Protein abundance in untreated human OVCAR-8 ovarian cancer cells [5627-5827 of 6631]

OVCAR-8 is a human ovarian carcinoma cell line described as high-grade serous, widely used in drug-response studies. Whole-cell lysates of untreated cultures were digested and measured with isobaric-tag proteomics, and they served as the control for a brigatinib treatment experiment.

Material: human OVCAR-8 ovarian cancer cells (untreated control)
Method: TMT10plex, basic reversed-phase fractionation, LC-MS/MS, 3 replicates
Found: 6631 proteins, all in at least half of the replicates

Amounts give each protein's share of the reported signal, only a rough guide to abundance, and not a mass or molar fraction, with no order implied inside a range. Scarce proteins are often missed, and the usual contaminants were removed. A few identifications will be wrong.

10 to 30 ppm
AGAP1 Arf-GAP with GTPase, ANK repeat and PH domain-containing protein 1
ALG13 UDP-N-acetylglucosamine transferase subunit ALG13
ALG9 Alpha-1,2-mannosyltransferase ALG9
ALS2 Alsin
ANKRD2 Ankyrin repeat domain-containing protein 2
ANKRD26 Ankyrin repeat domain-containing protein 26
APBB2 Amyloid beta precursor protein binding family B member 2
APOBEC3F DNA dC->dU-editing enzyme APOBEC-3F
ARL5B/ARL5A ADP-ribosylation factor-like protein 5B
ASXL1 Polycomb group protein ASXL1
AUH Methylglutaconyl-CoA hydratase, mitochondrial
AZI2 5-azacytidine-induced protein 2
BET1L BET1-like protein
BRK1 Protein BRICK1
C7orf25 UPF0415 protein C7orf25
CA13 Carbonic anhydrase 13
CAMLG Guided entry of tail-anchored proteins factor CAMLG
CCNT2 Cyclin-T2
CCP110 Centriolar coiled-coil protein of 110 kDa
CDC42EP2 Cdc42 effector protein 2
CDC42EP3 Cdc42 effector protein 3
CDKN2A Tumor suppressor ARF
CDS2 Phosphatidate cytidylyltransferase 2
CELF2 CUGBP Elav-like family member 2
CENATAC Centrosomal AT-AC splicing factor
CENPU Centromere protein U
CEP57 Centrosomal protein of 57 kDa
CIAO2B Cytosolic iron-sulfur assembly component 2B
CILK1 Serine/threonine-protein kinase ICK
CLDND1 Claudin domain-containing protein 1
CMC2 COX assembly mitochondrial protein 2 homolog
CNEP1R1 Nuclear envelope phosphatase-regulatory subunit 1
COA5 Cytochrome c oxidase assembly factor 5
COLEC10 Collectin-10
COMTD1 Catechol O-methyltransferase domain-containing protein 1
CST3 Cystatin-C
CTDSPL CTD small phosphatase-like protein
CTHRC1 Collagen triple helix repeat-containing protein 1
DCAF6 DDB1- and CUL4-associated factor 6
DENND1A DENN domain-containing protein 1A
DTNB Dystrobrevin beta
FAM107B Protein FAM107B
FAM110A Protein FAM110A
FAM53C Protein FAM53C
FBXL3 F-box/LRR-repeat protein 3
FHIT Bis(5'-adenosyl)-triphosphatase
FMNL3 Formin-like protein 3
FN3K Fructosamine-3-kinase
GCA Grancalcin
GDPD1 Lysophospholipase D GDPD1
GMEB2 Glucocorticoid modulatory element-binding protein 2
GNAI1 Guanine nucleotide-binding protein G(i) subunit alpha-1
GOLGA1 Golgin subfamily A member 1
GORASP1 Golgi reassembly-stacking protein 1
GPR180 Integral membrane protein GPR180
GTF2A2 Transcription initiation factor IIA subunit 2
HDHD3 Haloacid dehalogenase-like hydrolase domain-containing protein 3
HIKESHI Protein Hikeshi
HSCB Iron-sulfur cluster co-chaperone protein HscB
HSD17B7 3-keto-steroid reductase/17-beta-hydroxysteroid dehydrogenase 7
IFIT1 Antiviral innate immune response effector IFIT1
IFT25 Intraflagellar transport protein 25 homolog
IGFBP4 Insulin-like growth factor-binding protein 4
IL7R Interleukin-7 receptor subunit alpha
IP6K1 Inositol hexakisphosphate kinase 1
IRAK1 Interleukin-1 receptor-associated kinase 1
KDM5C Lysine-specific demethylase 5C
KIAA0930 Uncharacterized protein KIAA0930
KXD1 KxDL motif-containing protein 1
MAFF Transcription factor MafF
MEAF6 Chromatin modification-related protein MEAF6
MED26 Mediator of RNA polymerase II transcription subunit 26
MFGE8 Lactadherin
MPLKIP M-phase-specific PLK1-interacting protein
MRFAP1 MORF4 family-associated protein 1
MRPL52/MYZAP Large ribosomal subunit protein mL52
MSRB3 Methionine-R-sulfoxide reductase B3
MTA3 Metastasis-associated protein MTA3
MTBP Mdm2-binding protein
MYADM Myeloid-associated differentiation marker
MYL9 Myosin regulatory light polypeptide 9
NEK1 Serine/threonine-protein kinase Nek1
NPRL3 GATOR1 complex protein NPRL3
NPW Neuropeptide W
NR2C2AP Nuclear receptor 2C2-associated protein
NSMCE1 Non-structural maintenance of chromosomes element 1 homolog
OSBPL2 Oxysterol-binding protein-related protein 2
PARP4 Protein mono-ADP-ribosyltransferase PARP4
PC Pyruvate carboxylase, mitochondrial
PDLIM2 PDZ and LIM domain protein 2
PGK2 Phosphoglycerate kinase 2
PHF21A PHD finger protein 21A
PHKA1 Phosphorylase b kinase regulatory subunit alpha, skeletal muscle isoform
PLSCR1 Phospholipid scramblase 1
PMM1 Phosphomannomutase 1
PNMA8A Paraneoplastic antigen-like protein 8A
PPOX Protoporphyrinogen oxidase
PPP2CB Serine/threonine-protein phosphatase 2A catalytic subunit beta isoform
PRKAB2 5'-AMP-activated protein kinase subunit beta-2
PTPRA/PTPRE Receptor-type tyrosine-protein phosphatase alpha
PXMP4 Peroxisomal membrane protein 4
RAB2B Ras-related protein Rab-2B
RMC1 Regulator of MON1-CCZ1 complex
RNF113A E3 ubiquitin-protein ligase RNF113A
RNF149 E3 ubiquitin-protein ligase RNF149
RNF216 E3 ubiquitin-protein ligase RNF216
RPL26L1 Ribosomal protein uL24-like
RPS19BP1 Active regulator of SIRT1
RPUSD3 Mitochondrial mRNA pseudouridine synthase RPUSD3
RSPRY1 RING finger and SPRY domain-containing protein 1
RWDD4 RWD domain-containing protein 4
SAMSN1/SASH1 SAM domain-containing protein SAMSN-1
SELENOK Selenoprotein K
SETDB1 Histone-lysine N-methyltransferase SETDB1
SINHCAF SIN3-HDAC complex-associated factor
SIRT6 NAD-dependent protein deacylase sirtuin-6
SKA2 Spindle and kinetochore-associated protein 2
SLC12A9 Solute carrier family 12 member 9
SLC16A7 Monocarboxylate transporter 2
SLC39A6 Zinc transporter ZIP6
SNAP47 Synaptosomal-associated protein 47
SPRY4 Protein sprouty homolog 4
SRBD1 S1 RNA-binding domain-containing protein 1
SSNA1 Microtubule nucleation factor SSNA1
STK38L Serine/threonine-protein kinase 38-like
STXBP4 Syntaxin-binding protein 4
SUV39H1 Histone-lysine N-methyltransferase SUV39H1
SYNM Synemin
SYVN1 E3 ubiquitin-protein ligase synoviolin
TAB2 TGF-beta-activated kinase 1 and MAP3K7-binding protein 2
TAF6L TAF6-like RNA polymerase II p300/CBP-associated factor-associated factor 65 kDa subunit 6L
TBC1D10A TBC1 domain family member 10A
TBCEL Tubulin-specific chaperone cofactor E-like protein
TCHH Trichohyalin
TCHP Trichoplein keratin filament-binding protein
TDRD3 Tudor domain-containing protein 3
TEX15 Testis-expressed protein 15
THADA tRNA (32-2'-O)-methyltransferase regulator THADA
TIMM17B Mitochondrial import inner membrane translocase subunit Tim17-B
TMEM14C Transmembrane protein 14C
TMEM179B Transmembrane protein 179B
TMEM184B Transmembrane protein 184B
TMEM40 Transmembrane protein 40
TMEM59 Transmembrane protein 59
TMEM9 Proton-transporting V-type ATPase complex assembly regulator TMEM9
TNFRSF1A Tumor necrosis factor receptor superfamily member 1A
TRIM41 E3 ubiquitin-protein ligase TRIM41
VMA22 Vacuolar ATPase assembly protein VMA22
VNN1 Pantetheinase
YIF1A Protein YIF1A
YY1AP1/GON4L YY1-associated protein 1
ZBTB17 Zinc finger and BTB domain-containing protein 17
ZCCHC7 Zinc finger CCHC domain-containing protein 7
ZFYVE27 Protrudin
ZNF618 Zinc finger protein 618
ZNF687 Zinc finger protein 687

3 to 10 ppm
ADNP2 Activity-dependent neuroprotector homeobox protein 2
AP4S1 AP-4 complex subunit sigma-1
APBA2 Amyloid-beta A4 precursor protein-binding family A member 2
ARHGEF16 Rho guanine nucleotide exchange factor 16
ARNT/ARNT2 Aryl hydrocarbon receptor nuclear translocator
BCL2L12 Bcl-2-like protein 12
C15orf40 UPF0235 protein C15orf40
CBX2 Chromobox protein homolog 2
CCDC18 Coiled-coil domain-containing protein 18
CCDC71 Coiled-coil domain-containing protein 71
CCNL1 Cyclin-L1
CMYA5 Cardiomyopathy-associated protein 5
COA4 Cytochrome c oxidase assembly factor 4 homolog, mitochondrial
CTSF Cathepsin F
CYB5R2 NADH-cytochrome b5 reductase 2
DHX34 Probable ATP-dependent RNA helicase DHX34
E2F3 Transcription factor E2F3
EPHB1/EPHA6 Ephrin type-B receptor 1
GTF3A Transcription factor IIIA
GTPBP8 GTP-binding protein 8
KHNYN Protein KHNYN
LAGE3 EKC/KEOPS complex subunit LAGE3
LDB2/LDB1 LIM domain-binding protein 2
MLX Max-like protein X
MORC4 MORC family CW-type zinc finger protein 4
NDUFAF8 NADH dehydrogenase [ubiquinone] 1 alpha subcomplex assembly factor 8
NDUFB8 NADH dehydrogenase [ubiquinone] 1 beta subcomplex subunit 8, mitochondrial
NSUN6 tRNA (cytosine(72)-C(5))-methyltransferase NSUN6
PHKB Phosphorylase b kinase regulatory subunit beta
PLGRKT Plasminogen receptor (KT)
POLR3K DNA-directed RNA polymerase III subunit RPC10
PPP1R37 Protein phosphatase 1 regulatory subunit 37
RBMS1/RBMS3 RNA-binding motif, single-stranded-interacting protein 1
RFT1 Man(5)GlcNAc(2)-PP-dolichol translocation protein RFT1
RFX5 DNA-binding protein RFX5
RGS17/RGS19 Regulator of G-protein signaling 17
RNF7 RING-box protein 2
STXBP5 Syntaxin-binding protein 5
SYDE1 Rho GTPase-activating protein SYDE1
TFPT TCF3 fusion partner
TRADD Tumor necrosis factor receptor type 1-associated DEATH domain protein
UBR3 E3 ubiquitin-protein ligase UBR3
VAMP2/VAMP1 Vesicle-associated membrane protein 2
WDR35 WD repeat-containing protein 35
ZBTB1 Zinc finger and BTB domain-containing protein 1